# Caenorhabditis elegans CELE_T03D8.6 (Gamma-glutamyltranspeptidase 1)

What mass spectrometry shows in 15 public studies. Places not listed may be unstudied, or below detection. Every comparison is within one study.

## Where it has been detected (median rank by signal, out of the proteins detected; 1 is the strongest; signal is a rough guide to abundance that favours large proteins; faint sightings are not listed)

- young adult  no. 940 of 5200 (2 studies, 740 to 1100)
- dauer larva  no. 1300 of 3100 (1 study)
- larva  no. 1800 of 3300 (1 study)
- whole organism  no. 2300 of 4500 (3 studies, 2200 to 3600)
- whole animal  no. 2700 of 5000 (3 studies, 1900 to 3100)
- whole body  no. 2900 of 5200 (2 studies, 2500 to 3300)

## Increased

- single whole adult Caenorhabditis elegans worms | adult day 10 vs adult day 1 | 2.9x (n=10)
- single whole adult Caenorhabditis elegans worms | adult day 5 vs adult day 1 | 2x (n=11)
- whole adult C. elegans worms | day 5 vs day 1 of adulthood, wild type | 1.6x (n=4)
- whole adult C. elegans worms | day 15 vs day 1 of adulthood, wild type | 1.6x (n=4)
- whole adult Caenorhabditis elegans worms fed E. coli HT115 | ncl-1 RNAi vs control RNAi at adult day 2 | 1.5x (n=5)
- whole adult Caenorhabditis elegans worms fed E. coli HT115 | adult day 12 vs adult day 2, both control RNAi | 2.5x (n=5)
- whole 4-day-old adult Caenorhabditis elegans EG1285 unc-47p::GFP GABAergic reporter worms | 200 µg/mL silica nanoparticles vs water mock control | 1.7x (n=6)

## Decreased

- whole daf-2(e1370) mutant Caenorhabditis elegans larvae | L3 larvae (exiting dauer) vs dauer larvae | 2.6x (n=3)

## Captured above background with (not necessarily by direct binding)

- immunoprecipitates from wild-type Caenorhabditis elegans at day 5 of adulthood | anti-Lys48-linked polyubiquitin IP vs anti-FLAG control IP | quantified only in K48 polyUb IP (n=3)
- oligo(dT) pull-downs from young adult vhl-1(ok161) mutant Caenorhabditis elegans worms | UV-crosslinked vs non-crosslinked oligo(dT) capture, vhl-1(ok161) mutant | 21x (n=2)